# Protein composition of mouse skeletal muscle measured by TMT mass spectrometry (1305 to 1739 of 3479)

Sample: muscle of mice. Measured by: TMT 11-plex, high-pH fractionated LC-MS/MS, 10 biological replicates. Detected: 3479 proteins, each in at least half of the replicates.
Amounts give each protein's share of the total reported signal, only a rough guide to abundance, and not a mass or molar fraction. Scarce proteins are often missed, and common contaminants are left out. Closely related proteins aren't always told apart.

1305. Prpf19 (Pre-mRNA-processing factor 19)  71 ppm
1306. Utrn (Utrophin)  71 ppm
1307. Dnajc3 (DnaJ homolog subfamily C member 3)  71 ppm
1308. Pfdn1 (Prefoldin 1)  71 ppm
1309. Eif2a (Eukaryotic translation initiation factor 2A)  71 ppm
1310. Dhdh (Dhdh protein)  71 ppm
1311. Adprh (ADP-ribosylarginine hydrolase, isoform CRA_a)  71 ppm
1312. Banf1 (Barrier-to-autointegration factor)  71 ppm
1313. Hnrnpdl (Heterogeneous nuclear ribonucleoprotein D-like)  71 ppm
1314. Shmt1 (Serine hydroxymethyltransferase, cytosolic)  70 ppm
1315. Sntb1 (Beta-1-syntrophin)  70 ppm
1316. Gria2 (Glutamate receptor 2)  70 ppm
1317. Ufd1 (Ubiquitin recognition factor in ER-associated degradation protein 1)  70 ppm
1318. Abcc9 (ATP-binding cassette sub-family C member 9)  70 ppm
1319. Mtdh (Protein LYRIC)  70 ppm
1320. Chordc1 (Cysteine and histidine-rich domain-containing protein 1)  70 ppm
1321. Tceal5 (Transcription elongation factor A protein-like 5)  70 ppm
1322. Pygb (Alpha-1,4 glucan phosphorylase)  70 ppm
1323. Vat1 (Uncharacterized protein)  70 ppm
1324. Dnajb11 (DnaJ homolog subfamily B member 11)  70 ppm
1325. Cbx3 (Chromobox homolog 3 (Drosophila HP1 gamma))  70 ppm
1326. Cenpv (Centromere protein V)  70 ppm
1327. Psmb3 (Proteasome subunit beta type)  70 ppm
1328. Purb (Transcriptional regulator protein Pur-beta)  70 ppm
1329. Pcyox1 (Uncharacterized protein)  69 ppm
1330. Col4a2 (Collagen, type IV, alpha 2)  69 ppm
1331. Ccdc47 (PAT complex subunit CCDC47)  69 ppm
1332. Chmp2a (Charged multivesicular body protein 2a)  69 ppm
1333. Atp5mf (ATP synthase F(0) complex subunit f, mitochondrial)  69 ppm
1334. Neu2 (Sialidase-2)  69 ppm
1335. Rpl3 (Large ribosomal subunit protein uL3)  68 ppm
1336. Ethe1 (Persulfide dioxygenase ETHE1, mitochondrial)  68 ppm
1337. Itga7 (Integrin alpha-7)  68 ppm
1338. Mrpl11 (Large ribosomal subunit protein uL11m)  68 ppm
1339. Copb1 (Coatomer subunit beta)  68 ppm
1340. Gsk3b (Glycogen synthase kinase-3 beta)  68 ppm
1341. Coq3 (Ubiquinone biosynthesis O-methyltransferase, mitochondrial)  68 ppm
1342. Atp6v0d1 (V-type proton ATPase subunit d 1)  68 ppm
1343. Rbm14 (RNA-binding protein 14)  68 ppm
1344. Fubp1 (Far upstream element-binding protein 1)  68 ppm
1345. Pea15 (Astrocytic phosphoprotein PEA-15)  67 ppm
1346. Rad23b (UV excision repair protein RAD23 homolog B)  67 ppm
1347. Acad12 (Acyl-Coenzyme A dehydrogenase family, member 12)  67 ppm
1348. Nt5c1a (Cytosolic 5'-nucleotidase 1A)  67 ppm
1349. Fetub (GUGU alpha)  67 ppm
1350. Hsd17b8 ((3R)-3-hydroxyacyl-CoA dehydrogenase)  67 ppm
1351. Ppme1 (Protein phosphatase methylesterase 1)  66 ppm
1352. Ppp2r5a (Uncharacterized protein)  66 ppm
1353. Glrx5 (Glutaredoxin-related protein 5, mitochondrial)  66 ppm
1354. Ndufb8 (NADH dehydrogenase [ubiquinone] 1 beta subcomplex subunit 8, mitochondrial)  66 ppm
1355. Plcd4 (1-phosphatidylinositol 4,5-bisphosphate phosphodiesterase delta-4)  66 ppm
1356. Apmap (Adipocyte plasma membrane-associated protein)  66 ppm
1357. Csnk2a1 (Casein kinase II subunit alpha)  66 ppm
1358. Ubac1 (Ubiquitin-associated domain-containing protein 1)  66 ppm
1359. Hnrnpa1 (Uncharacterized protein)  66 ppm
1360. Srp72 (Signal recognition particle subunit SRP72)  65 ppm
1361. B2m (Beta-2-microglobulin)  65 ppm
1362. Pin4 (Peptidyl-prolyl cis-trans isomerase NIMA-interacting 4)  65 ppm
1363. Hectd1 (E3 ubiquitin-protein ligase HECTD1)  65 ppm
1364. Ppp3cb (Serine/threonine-protein phosphatase 2B catalytic subunit beta isoform)  65 ppm
1365. Coq5 (2-methoxy-6-polyprenyl-1,4-benzoquinol methylase, mitochondrial)  65 ppm
1366. Map3k20 (Mitogen-activated protein kinase kinase kinase 20)  65 ppm
1367. Stoml2 (Stomatin-like protein 2, mitochondrial)  65 ppm
1368. Asph (Aspartyl/asparaginyl beta-hydroxylase)  64 ppm
1369. G3bp2 (Uncharacterized protein)  64 ppm
1370. Fhod1 (FH1/FH2 domain-containing protein 1)  64 ppm
1371. Arl3 (Uncharacterized protein)  64 ppm
1372. Actr2 (ARP2 actin-related protein 2 homolog (Yeast))  64 ppm
1373. Timm50 (Mitochondrial import inner membrane translocase subunit TIM50)  64 ppm
1374. Rab21 (MKIAA0118 protein)  64 ppm
1375. Hnrnpul1 (Heterogeneous nuclear ribonucleoprotein U-like protein 1)  64 ppm
1376. Ccdc25 (Coiled-coil domain-containing protein 25)  64 ppm
1377. Q91V76 (Ester hydrolase C11orf54 homolog)  64 ppm
1378. Sh3bgrl3 (SH3 domain-binding glutamic acid-rich-like protein 3)  64 ppm
1379. Tsfm (Elongation factor Ts, mitochondrial)  64 ppm
1380. Capza1 (Uncharacterized protein)  64 ppm
1381. Dek (Protein DEK)  64 ppm
1382. Nudcd2 (NudC domain-containing protein 2)  64 ppm
1383. Stxbp3 (Syntaxin-binding protein 3)  64 ppm
1384. Nqo1 (NAD(P)H dehydrogenase, quinone 1)  64 ppm
1385. 2010107E04Rik (RIKEN cDNA 2010107E04 gene)  64 ppm
1386. Ado (2-aminoethanethiol dioxygenase)  64 ppm
1387. Xdh (Xanthine dehydrogenase)  63 ppm
1388. Suox (Sulfite oxidase, mitochondrial)  63 ppm
1389. Ptpa (Serine/threonine-protein phosphatase 2A activator)  63 ppm
1390. Rpl15 (Ribosomal protein L15)  63 ppm
1391. Timm10 (Mitochondrial import inner membrane translocase subunit Tim10)  63 ppm
1392. Nek7 (Serine/threonine-protein kinase Nek7)  63 ppm
1393. Dpep1 (Dipeptidase 1)  63 ppm
1394. H2afv (Histone H2A)  63 ppm
1395. Dnajc8 (DnaJ (Hsp40) homolog, subfamily C, member 8)  63 ppm
1396. Pak2 (Serine/threonine-protein kinase PAK 2)  63 ppm
1397. Gfm2 (Ribosome-releasing factor 2, mitochondrial)  63 ppm
1398. Ptges2 (Prostaglandin E synthase 2)  63 ppm
1399. Eif3f (Eukaryotic translation initiation factor 3 subunit F)  63 ppm
1400. Pfdn6 (Prefoldin subunit 6)  63 ppm
1401. Fam98a (Protein FAM98A)  63 ppm
1402. Prune1 (Exopolyphosphatase PRUNE1)  62 ppm
1403. Hnrnpr (Heterogeneous nuclear ribonucleoprotein Q)  62 ppm
1404. Mgll (Uncharacterized protein)  62 ppm
1405. Nol3 (Uncharacterized protein)  62 ppm
1406. Inmt (Indolethylamine N-methyltransferase)  62 ppm
1407. Ndufc2 (NADH dehydrogenase [ubiquinone] 1 subunit C2)  62 ppm
1408. Pcbp2 (Poly(RC) binding protein 2)  62 ppm
1409. Lgalsl (Galectin-related protein)  62 ppm
1410. Myo18b (Myosin XVIIIb)  62 ppm
1411. Tra2b (Transformer-2 protein homolog beta)  62 ppm
1412. Coq7 (5-demethoxyubiquinone hydroxylase, mitochondrial)  62 ppm
1413. Mtch2 (Uncharacterized protein)  62 ppm
1414. Dynll2 (Dynein light chain 2, cytoplasmic)  62 ppm
1415. Hsph1 (Heat shock protein 105 kDa)  62 ppm
1416. Denr (Density-regulated protein)  61 ppm
1417. Tars3 (Threonine--tRNA ligase 2, cytoplasmic)  61 ppm
1418. Pmpcb (Mitochondrial-processing peptidase subunit beta)  61 ppm
1419. Dcaf8 (DDB1- and CUL4-associated factor 8)  61 ppm
1420. Aldh1l1 (Cytosolic 10-formyltetrahydrofolate dehydrogenase)  61 ppm
1421. Tigar (9630033F20Rik protein)  61 ppm
1422. Gm5580 (Predicted pseudogene 5580)  61 ppm
1423. Vps29 (Vacuolar protein sorting-associated protein 29)  61 ppm
1424. Septin9 (Septin-9)  61 ppm
1425. Pepd (Xaa-Pro dipeptidase)  61 ppm
1426. Fam98b (Protein FAM98B)  61 ppm
1427. Ogt (UDP-N-acetylglucosamine--peptide N-acetylglucosaminyltransferase 110 kDa subunit)  61 ppm
1428. Cox7a1 (Cytochrome c oxidase subunit 7A1, mitochondrial)  61 ppm
1429. Cdnf (Cerebral dopamine neurotrophic factor)  61 ppm
1430. Nt5dc3 (5'-nucleotidase domain-containing protein 3)  60 ppm
1431. Sgcb (Beta-sarcoglycan)  60 ppm
1432. Celf2 (CUGBP Elav-like family member 2)  60 ppm
1433. Cluh (Clustered mitochondria protein homolog)  60 ppm
1434. Gpc1 (Glypican-1)  60 ppm
1435. Tubb5 (Tubulin beta-5 chain)  60 ppm
1436. Mycbp (c-Myc-binding protein)  60 ppm
1437. Tmed2 (Transmembrane emp24 domain-containing protein 2)  60 ppm
1438. Dync1li1 (Cytoplasmic dynein 1 light intermediate chain 1)  60 ppm
1439. Cryz (Quinone oxidoreductase)  60 ppm
1440. Cisd3 (Cisd3 protein)  60 ppm
1441. Nes (Nestin)  60 ppm
1442. Lpp (Lipoma-preferred partner homolog)  60 ppm
1443. Pkia (cAMP-dependent protein kinase inhibitor alpha)  60 ppm
1444. Pex19 (Peroxisomal biogenesis factor 19)  60 ppm
1445. Apip (Methylthioribulose-1-phosphate dehydratase)  59 ppm
1446. Ndufa3 (NADH dehydrogenase [ubiquinone] 1 alpha subcomplex subunit 3)  59 ppm
1447. Cisd2 (CDGSH iron-sulfur domain-containing protein 2)  59 ppm
1448. Tbca (Tubulin-specific chaperone A)  59 ppm
1449. Hint2 (Histidine triad nucleotide binding protein 2)  59 ppm
1450. Psap (Prosaposin)  59 ppm
1451. Ctnna1 (Uncharacterized protein)  59 ppm
1452. Cfi (Complement factor I)  59 ppm
1453. Map7d1 (MAP7 domain-containing protein 1)  59 ppm
1454. Snrpn (Small nuclear ribonucleoprotein-associated protein N)  59 ppm
1455. Atp5if1 (ATPase inhibitor, mitochondrial)  59 ppm
1456. Cbr4 (3-oxoacyl-[acyl-carrier-protein] reductase)  59 ppm
1457. L2hgdh (L-2-hydroxyglutarate dehydrogenase, mitochondrial)  59 ppm
1458. Shmt2 (Serine hydroxymethyltransferase, mitochondrial)  59 ppm
1459. Nop56 (Uncharacterized protein)  59 ppm
1460. Atxn2l (Ataxin-2-like protein)  59 ppm
1461. Fam136a (Protein FAM136A)  59 ppm
1462. Tubb2b (Tubulin beta-2B chain)  59 ppm
1463. Arpc5 (Actin-related protein 2/3 complex subunit 5)  59 ppm
1464. Fbln5 (Fibulin-5)  58 ppm
1465. Serping1 (Plasma protease C1 inhibitor)  58 ppm
1466. Fnta (Uncharacterized protein)  58 ppm
1467. Afm (Afamin)  58 ppm
1468. Bpnt1 (3'(2'),5'-bisphosphate nucleotidase 1)  58 ppm
1469. Dynll1 (Dynein light chain 1, cytoplasmic)  58 ppm
1470. Bckdhb (2-oxoisovalerate dehydrogenase subunit beta, mitochondrial)  58 ppm
1471. Rplp1 (Large ribosomal subunit protein P1)  58 ppm
1472. Dnajc11 (DnaJ homolog subfamily C member 11)  58 ppm
1473. Dcun1d2 (DCN1-like protein 2)  58 ppm
1474. Cops6 (COP9 (Constitutive photomorphogenic) homolog, subunit 6 (Arabidopsis thaliana), isoform CRA_b)  58 ppm
1475. Apoa2 (Apolipoprotein A-II)  58 ppm
1476. Ddx17 (DEAD (Asp-Glu-Ala-Asp) box polypeptide 17, isoform CRA_a)  58 ppm
1477. Tjp1 (Tight junction protein 1)  58 ppm
1478. Hk1 (Hexokinase-1)  58 ppm
1479. Fahd1 (Oxaloacetate tautomerase FAHD1, mitochondrial)  58 ppm
1480. Uba3 (NEDD8-activating enzyme E1 catalytic subunit)  57 ppm
1481. Psmd7 (26S proteasome non-ATPase regulatory subunit 7)  57 ppm
1482. Bcap29 (Uncharacterized protein)  57 ppm
1483. Myl9 (Myosin regulatory light polypeptide 9)  57 ppm
1484. Epdr1 (Mammalian ependymin-related protein 1)  57 ppm
1485. Naa15 (N-alpha-acetyltransferase 15, NatA auxiliary subunit)  57 ppm
1486. Ago2 (Protein argonaute-2)  57 ppm
1487. Ppp6r3 (SAPS domain family, member 3, isoform CRA_c)  57 ppm
1488. Eif3m (Eukaryotic translation initiation factor 3 subunit M)  57 ppm
1489. Memo1 (Protein MEMO1)  57 ppm
1490. Raly (RNA-binding protein Raly)  56 ppm
1491. Mtfr1l (Mitochondrial fission regulator 1-like)  56 ppm
1492. Acin1 (Apoptotic chromatin condensation inducer in the nucleus)  56 ppm
1493. Sephs1 (Selenide, water dikinase 1)  56 ppm
1494. Rpl22 (Large ribosomal subunit protein eL22)  56 ppm
1495. Otub1 (Ubiquitin thioesterase OTUB1)  56 ppm
1496. Gsta4 (Glutathione S-transferase A4)  56 ppm
1497. Epb41l3 (Band 4.1-like protein 3)  56 ppm
1498. Bckdha (2-oxoisovalerate dehydrogenase subunit alpha)  56 ppm
1499. Tmpo (Lamina-associated polypeptide 2, isoforms alpha/zeta)  56 ppm
1500. Atad1 (Outer mitochondrial transmembrane helix translocase)  56 ppm
1501. Tor1aip1 (Torsin-1A-interacting protein 1)  56 ppm
1502. Hspa12b (Heat shock 70 kDa protein 12B)  56 ppm
1503. Ppp1ca (Serine/threonine-protein phosphatase PP1-alpha catalytic subunit)  56 ppm
1504. Ssr3 (Signal sequence receptor, gamma, isoform CRA_a)  55 ppm
1505. Cotl1 (Cotl1 protein)  55 ppm
1506. Mix23 (Protein MIX23)  55 ppm
1507. Rala (Ras-related protein Ral-A)  55 ppm
1508. Rps26 (40S ribosomal protein S26)  55 ppm
1509. Setd7 (Histone-lysine N-methyltransferase SETD7)  55 ppm
1510. Snrnp70 (Small nuclear ribonucleoprotein 70 (U1))  55 ppm
1511. Lrrfip1 (Leucine-rich repeat flightless-interacting protein 1)  55 ppm
1512. Fyco1 (FYVE and coiled-coil domain-containing protein 1)  55 ppm
1513. Adrm1 (Uncharacterized protein)  55 ppm
1514. Ipo7 (Importin-7)  55 ppm
1515. Srsf7 (Serine/arginine-rich splicing factor 7)  55 ppm
1516. Eif1 (Eukaryotic translation initiation factor 1)  55 ppm
1517. Pcyt1a (Choline-phosphate cytidylyltransferase A)  55 ppm
1518. Eif4e (Uncharacterized protein)  55 ppm
1519. Pip4k2b (Phosphatidylinositol 5-phosphate 4-kinase type-2 beta)  54 ppm
1520. Dync1i2 (Cytoplasmic dynein 1 intermediate chain 2)  54 ppm
1521. Myh6 (MCG133649, isoform CRA_a)  54 ppm
1522. Chmp1a (Charged multivesicular body protein 1a)  54 ppm
1523. Rpl37a (Large ribosomal subunit protein eL43)  54 ppm
1524. Mecr (Enoyl-[acyl-carrier-protein] reductase, mitochondrial)  54 ppm
1525. Lzic (Protein LZIC)  54 ppm
1526. Kpna1 (Importin subunit alpha-5)  54 ppm
1527. Srsf2 (Uncharacterized protein)  54 ppm
1528. Kif1b (Kinesin-like protein KIF1B)  54 ppm
1529. Hspa12a (Heat shock 70 kDa protein 12A)  54 ppm
1530. Lhpp (Phospholysine phosphohistidine inorganic pyrophosphate phosphatase)  54 ppm
1531. Smtnl1 (Smoothelin-like protein 1)  54 ppm
1532. Map2k2 (Dual specificity mitogen-activated protein kinase kinase 2)  53 ppm
1533. Ubqln1 (Ubqln1 protein)  53 ppm
1534. Smc1a (Structural maintenance of chromosomes protein 1A)  53 ppm
1535. Atl3 (Atlastin-3)  53 ppm
1536. Aprt (Adenine phosphoribosyltransferase)  53 ppm
1537. Flot1 (Uncharacterized protein)  53 ppm
1538. Ddah2 (Putative hydrolase DDAH2)  53 ppm
1539. Cd9 (CD9 antigen)  53 ppm
1540. Mettl26 (Methyltransferase-like 26)  53 ppm
1541. Alyref (THO complex subunit 4)  53 ppm
1542. Rbbp7 (Uncharacterized protein)  53 ppm
1543. Ggct (Gamma-glutamylcyclotransferase)  53 ppm
1544. C4b (Complement component 4B (Childo blood group))  53 ppm
1545. Timm8a1 (Mitochondrial import inner membrane translocase subunit Tim8 A)  53 ppm
1546. Sgta (Small glutamine-rich tetratricopeptide repeat-containing protein alpha)  52 ppm
1547. Csnk1a1 (Casein kinase I isoform alpha)  52 ppm
1548. Srsf6 (Serine/arginine-rich splicing factor 6)  52 ppm
1549. Sun2 (SUN domain-containing protein 2)  52 ppm
1550. Ndufv3 (NADH dehydrogenase (Ubiquinone) flavoprotein 3)  52 ppm
1551. Clic4 (Chloride intracellular channel protein 4)  52 ppm
1552. Prkar2b (cAMP-dependent protein kinase type II-beta regulatory subunit)  52 ppm
1553. Slc25a1 (Tricarboxylate transport protein, mitochondrial)  52 ppm
1554. Picalm (MKIAA4114 protein)  52 ppm
1555. Flii (Protein flightless-1 homolog)  52 ppm
1556. Snrpd3 (Small nuclear ribonucleoprotein Sm D3)  52 ppm
1557. Cops7a (COP9 signalosome complex subunit 7a)  52 ppm
1558. Igbp1 (Immunoglobulin-binding protein 1)  51 ppm
1559. Snx5 (Sorting nexin)  51 ppm
1560. Fbl (rRNA 2'-O-methyltransferase fibrillarin)  51 ppm
1561. Sh3bgrl (SH3 domain-binding glutamic acid-rich-like protein)  51 ppm
1562. Ube2d1 (Ubiquitin-conjugating enzyme E2 D1)  51 ppm
1563. Ccdc43 (Coiled-coil domain-containing protein 43)  51 ppm
1564. Sec22b (Vesicle-trafficking protein SEC22b)  51 ppm
1565. Ube2g1 (Ubiquitin-conjugating enzyme E2 G1)  51 ppm
1566. Eps15l1 (Epidermal growth factor receptor substrate 15-like 1)  51 ppm
1567. Rab18 (RAB18, member RAS oncogene family, isoform CRA_a)  51 ppm
1568. Hmbs (Porphobilinogen deaminase)  51 ppm
1569. Chmp2b (Charged multivesicular body protein 2b)  51 ppm
1570. Faf1 (FAS-associated factor 1)  51 ppm
1571. Rps15 (Small ribosomal subunit protein uS19)  51 ppm
1572. Taf15 (TAF15 RNA polymerase II, TATA box binding protein (TBP)-associated factor)  51 ppm
1573. Abhd11 (sn-1-specific diacylglycerol lipase ABHD11)  51 ppm
1574. Lcmt1 (Leucine carboxyl methyltransferase 1)  50 ppm
1575. F2 (Prothrombin)  50 ppm
1576. Parva (Alpha-parvin)  50 ppm
1577. Isoc1 (Isochorismatase domain-containing protein 1)  50 ppm
1578. Cirbp (Cold-inducible RNA-binding protein)  50 ppm
1579. Nenf (Neudesin)  50 ppm
1580. Lypla2 (Acyl-protein thioesterase 2)  50 ppm
1581. Rab1b (RAB1B, member RAS oncogene family, isoform CRA_c)  50 ppm
1582. Smap (Small acidic protein)  50 ppm
1583. Man2a2 (Alpha-mannosidase)  50 ppm
1584. Tppp (Tubulin polymerization-promoting protein)  50 ppm
1585. Asb2 (Ankyrin repeat and SOCS box protein 2)  50 ppm
1586. Ppp1r2 (Protein phosphatase inhibitor 2)  50 ppm
1587. Armt1 (Damage-control phosphatase ARMT1)  50 ppm
1588. Dlg1 (Disks large homolog 1)  50 ppm
1589. Sar1a (GTP-binding protein SAR1a)  50 ppm
1590. Nudcd1 (NudC domain-containing protein 1)  50 ppm
1591. Slc3a2 (Amino acid transporter heavy chain SLC3A2)  50 ppm
1592. Atxn2 (Ataxin-2)  50 ppm
1593. Ssbp1 (Single-stranded DNA binding protein 1)  49 ppm
1594. Sh3kbp1 (SH3 domain-containing kinase-binding protein 1)  49 ppm
1595. Rtn1 (Reticulon)  49 ppm
1596. Acy1 (Aminoacylase-1)  49 ppm
1597. Phf5a (PHD finger-like domain-containing protein 5A)  49 ppm
1598. Cpox (Oxygen-dependent coproporphyrinogen-III oxidase, mitochondrial)  49 ppm
1599. Pecr (Peroxisomal trans-2-enoyl-CoA reductase)  49 ppm
1600. Isoc2a (Isochorismatase domain-containing protein 2A)  49 ppm
1601. Ube3a (MKIAA4216 protein)  49 ppm
1602. Spta1 (Spectrin alpha chain, erythrocytic 1)  49 ppm
1603. Acsl4 (Long-chain-fatty-acid--CoA ligase 4)  49 ppm
1604. Arpc1b (Actin-related protein 2/3 complex subunit)  49 ppm
1605. Tiprl (TIP41-like protein)  49 ppm
1606. Rpl22l1 (MCG16976, isoform CRA_c)  49 ppm
1607. Apoe (Apolipoprotein E)  49 ppm
1608. Msi2 (RNA-binding protein Musashi homolog 2)  48 ppm
1609. Zbtb8os (Protein archease)  48 ppm
1610. Creld1 (Cysteine-rich with EGF-like domains 1)  48 ppm
1611. Mrpl3 (Mitochondrial ribosomal protein L3)  48 ppm
1612. Uaca (Uveal autoantigen with coiled-coil domains and ankyrin repeats)  48 ppm
1613. Vps28 (Vacuolar protein sorting-associated protein 28 homolog)  48 ppm
1614. Lipe (Hormone-sensitive lipase)  48 ppm
1615. Coa7 (Cytochrome c oxidase assembly factor 7)  48 ppm
1616. Ubap2 (Ubiquitin-associated protein 2)  48 ppm
1617. Slc27a1 (Solute carrier family 27 (Fatty acid transporter), member 1, isoform CRA_a)  48 ppm
1618. Fam213a (Redox-regulatory protein FAM213A)  48 ppm
1619. Bpnt2 (Golgi-resident adenosine 3',5'-bisphosphate 3'-phosphatase)  48 ppm
1620. Rpia (Ribose-5-phosphate isomerase)  48 ppm
1621. Efhd2 (EF-hand domain-containing protein D2)  48 ppm
1622. Rab14 (Ras-related protein Rab-14)  48 ppm
1623. Zyx (Uncharacterized protein)  48 ppm
1624. Atp8a1 (Phospholipid-transporting ATPase IA)  48 ppm
1625. Emc2 (ER membrane protein complex subunit 2)  48 ppm
1626. Rpl37 (Large ribosomal subunit protein eL37)  48 ppm
1627. Thyn1 (Thymocyte nuclear protein 1)  48 ppm
1628. Slc25a22 (Mitochondrial glutamate carrier 1)  48 ppm
1629. Atp1a3 (Sodium/potassium-transporting ATPase subunit alpha)  48 ppm
1630. Mrpl41 (Large ribosomal subunit protein mL41)  47 ppm
1631. Fth1 (Ferritin heavy chain)  47 ppm
1632. Ctsc (Uncharacterized protein)  47 ppm
1633. Ddx21 (Uncharacterized protein)  47 ppm
1634. Eloc (Elongin-C)  47 ppm
1635. Puf60 (Poly(U)-binding-splicing factor PUF60)  47 ppm
1636. Cops8 (COP9 signalosome complex subunit 8)  47 ppm
1637. Atp6v1c1 (V-type proton ATPase subunit C)  47 ppm
1638. Filip1 (Filamin-A-interacting protein 1)  47 ppm
1639. Tmem38b (Trimeric intracellular cation channel type B)  47 ppm
1640. Ap2a1 (AP-2 complex subunit alpha-1)  47 ppm
1641. Cnpy2 (Protein canopy homolog 2)  47 ppm
1642. Spg20 (Spastic paraplegia 20, spartin (Troyer syndrome) homolog (Human), isoform CRA_b)  47 ppm
1643. U2af1 (MCG14259, isoform CRA_b)  47 ppm
1644. Gda (MKIAA1258 protein)  47 ppm
1645. Slc9a3r2 (Na(+)/H(+) exchange regulatory cofactor NHE-RF)  46 ppm
1646. Strn3 (Striatin-3)  46 ppm
1647. Gm6498 (glyceraldehyde-3-phosphate dehydrogenase (phosphorylating))  46 ppm
1648. Lpin1 (Phosphatidate phosphatase LPIN1)  46 ppm
1649. Mri1 (Methylthioribose-1-phosphate isomerase)  46 ppm
1650. Ubl5 (Ubiquitin-like protein 5)  46 ppm
1651. Tmem11 (Transmembrane protein 11, mitochondrial)  46 ppm
1652. Ddost (Dolichyl-diphosphooligosaccharide--protein glycosyltransferase 48 kDa subunit)  46 ppm
1653. Lbr (Delta(14)-sterol reductase LBR)  46 ppm
1654. Prrc2a (Protein PRRC2A)  46 ppm
1655. Ewsr1 (RNA-binding protein EWS)  46 ppm
1656. Prpf8 (Pre-mRNA-processing-splicing factor 8)  46 ppm
1657. Sra1 (Steroid receptor RNA activator 1)  46 ppm
1658. Pon3 (Serum paraoxonase/lactonase 3)  46 ppm
1659. Clasp2 (Clasp2 protein)  46 ppm
1660. Lgals3 (Galectin-3)  46 ppm
1661. Uba2 (SUMO-activating enzyme subunit 2)  46 ppm
1662. Mia3 (Transport and Golgi organization protein 1 homolog)  46 ppm
1663. Dhx15 (ATP-dependent RNA helicase DHX15)  46 ppm
1664. Herc4 (Probable E3 ubiquitin-protein ligase HERC4)  46 ppm
1665. Lrp1 (Low density lipoprotein receptor-related protein 1)  46 ppm
1666. Nudt3 (Diphosphoinositol polyphosphate phosphohydrolase 1)  45 ppm
1667. Tubb3 (Tubulin beta-3 chain)  45 ppm
1668. Cuta (Protein CutA)  45 ppm
1669. Pds5b (Sister chromatid cohesion protein PDS5 homolog B)  45 ppm
1670. Eif3k (Eukaryotic translation initiation factor 3 subunit K)  45 ppm
1671. Pnp (Purine nucleoside phosphorylase)  45 ppm
1672. Coro1b (Coronin-1B)  45 ppm
1673. Drg2 (Developmentally-regulated GTP-binding protein 2)  45 ppm
1674. Abcf1 (ATP-binding cassette sub-family F member 1)  45 ppm
1675. Ruvbl2 (RuvB-like helicase)  45 ppm
1676. Ufl1 (E3 UFM1-protein ligase 1)  45 ppm
1677. Sarnp (SAP domain-containing ribonucleoprotein)  45 ppm
1678. Sae1 (SUMO-activating enzyme subunit 1)  45 ppm
1679. Rab12 (Ras-related protein Rab-12)  45 ppm
1680. Ube2i (SUMO-conjugating enzyme UBC9)  45 ppm
1681. Msrb3 (Methionine-R-sulfoxide reductase B3, mitochondrial)  45 ppm
1682. Reep1 (Receptor expression-enhancing protein)  45 ppm
1683. Iscu (Iron-sulfur cluster assembly enzyme ISCU)  45 ppm
1684. Mapre1 (Microtubule-associated protein RP/EB family member 1)  45 ppm
1685. Nmt1 (Glycylpeptide N-tetradecanoyltransferase 1)  44 ppm
1686. Gnai2 (Guanine nucleotide-binding protein G(i) subunit alpha-2)  44 ppm
1687. Helq (Helicase POLQ-like)  44 ppm
1688. Phlda3 (Pleckstrin homology-like domain family A member 3)  44 ppm
1689. Kyat1 (Kynurenine--oxoglutarate transaminase 1)  44 ppm
1690. Acp6 (Lysophosphatidic acid phosphatase type 6)  44 ppm
1691. Hbb-b2 (Beta-2-globin)  44 ppm
1692. Impdh2 (Inosine-5'-monophosphate dehydrogenase)  44 ppm
1693. Sumo2 (Small ubiquitin-related modifier 2)  44 ppm
1694. Txndc12 (Thioredoxin domain-containing protein 12)  44 ppm
1695. Ganab (Alpha glucosidase 2 alpha neutral subunit)  44 ppm
1696. Eml2 (Echinoderm microtubule-associated protein-like 2)  44 ppm
1697. Lmod2 (Leiomodin-2)  44 ppm
1698. Sync (Syncoilin)  44 ppm
1699. Afg1l (AFG1-like ATPase)  44 ppm
1700. Nucks1 (Nuclear ubiquitous casein and cyclin-dependent kinase substrate 1)  44 ppm
1701. Zc3h15 (Zinc finger CCCH domain-containing protein 15)  44 ppm
1702. Ank2 (Ankyrin-2)  44 ppm
1703. U2af2 (Splicing factor U2AF 65 kDa subunit)  44 ppm
1704. Fmo1 (Flavin-containing monooxygenase 1)  44 ppm
1705. Bckdk (Uncharacterized protein)  44 ppm
1706. Eftud2 (MKIAA0031 protein)  44 ppm
1707. Hnrnpa0 (Heterogeneous nuclear ribonucleoprotein A0)  43 ppm
1708. Sdr39u1 (Epimerase family protein SDR39U1)  43 ppm
1709. Uqcr10 (Cytochrome b-c1 complex subunit 9)  43 ppm
1710. Gmfb (Glia maturation factor beta)  43 ppm
1711. Supt5h (Transcription elongation factor SPT5)  43 ppm
1712. Agpat3 (1-acyl-sn-glycerol-3-phosphate acyltransferase gamma)  43 ppm
1713. Ccdc6 (Coiled-coil domain-containing protein 6)  43 ppm
1714. Maoa (Amine oxidase)  43 ppm
1715. Phospho1 (Phosphoethanolamine/phosphocholine phosphatase)  43 ppm
1716. Jpt1 (Jupiter microtubule associated homolog 1)  43 ppm
1717. Acaa1a (3-ketoacyl-CoA thiolase A, peroxisomal)  43 ppm
1718. Dglucy (D-glutamate cyclase, mitochondrial)  43 ppm
1719. Uox (Uricase)  43 ppm
1720. Nit1 (Deaminated glutathione amidase)  43 ppm
1721. Fdps (Uncharacterized protein)  43 ppm
1722. Htatsf1 (17S U2 SnRNP complex component HTATSF1)  43 ppm
1723. Prkacb (cAMP-dependent protein kinase catalytic subunit beta)  42 ppm
1724. Psmd5 (26S proteasome non-ATPase regulatory subunit 5)  42 ppm
1725. Clic5 (Chloride intracellular channel protein 5)  42 ppm
1726. Ephx1 (Epoxide hydrolase 1)  42 ppm
1727. Ssr1 (Translocon-associated protein subunit alpha)  42 ppm
1728. Niban1 (Protein Niban 1)  42 ppm
1729. Rbm3 (RNA-binding protein 3)  42 ppm
1730. Sri (Sorcin)  42 ppm
1731. Hmox2 (Heme oxygenase 2)  42 ppm
1732. Dusp23 (Dual specificity protein phosphatase 23)  42 ppm
1733. Cpped1 (Serine/threonine-protein phosphatase CPPED1)  42 ppm
1734. Apoc1 (Apolipoprotein C-I)  42 ppm
1735. Gna11 (Guanine nucleotide binding protein, alpha 11)  41 ppm
1736. Rnpep (Aminopeptidase B)  41 ppm
1737. Cdk5 (Cyclin-dependent kinase 5)  41 ppm
1738. Arpc1a (Actin-related protein 2/3 complex subunit 1A)  41 ppm
1739. H6pd (GDH/6PGL endoplasmic bifunctional protein)  41 ppm